## Caenorhabditis elegans nid-1 NIDogen (Basement membrane protein)

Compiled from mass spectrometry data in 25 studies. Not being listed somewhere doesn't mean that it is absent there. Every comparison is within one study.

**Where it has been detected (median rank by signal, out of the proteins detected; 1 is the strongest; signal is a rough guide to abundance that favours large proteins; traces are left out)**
  young adult; rank 780 of 4900 (3 studies, 450 to 1300)
  whole animal; rank 1000 of 4700 (4 studies, 750 to 1200)
  whole organism; rank 1200 of 3800 (7 studies, 510 to 1800)
  gonad; rank 1000 of 2700 (1 study)
  whole body; rank 1500 of 5100 (5 studies, 840 to 2000)
  whole worm; rank 950 of 1400 (1 study)
  embryo; rank 1100 of 1900 (1 study)
  adult worm; rank 1300 of 2100 (1 study)
  dauer larva; rank 2000 of 3100 (1 study)

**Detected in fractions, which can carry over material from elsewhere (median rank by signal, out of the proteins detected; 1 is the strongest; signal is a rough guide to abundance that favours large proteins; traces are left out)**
  whole animal, insoluble fraction; rank 970 of 3900 (1 study)

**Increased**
  adult day 10 vs adult day 5, in single whole adult Caenorhabditis elegans worms: 1.5-fold (n=10)

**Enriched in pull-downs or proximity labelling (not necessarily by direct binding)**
  ENDU-2::EGFP pull-down vs control pull-down, in anti-GFP immunoprecipitates from Caenorhabditis elegans animals: quantified only in ENDU-2 IP (n=2)

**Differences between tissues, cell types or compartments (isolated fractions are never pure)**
  gonad vs intestine, in Caenorhabditis elegans: 2.5-fold higher (n=3)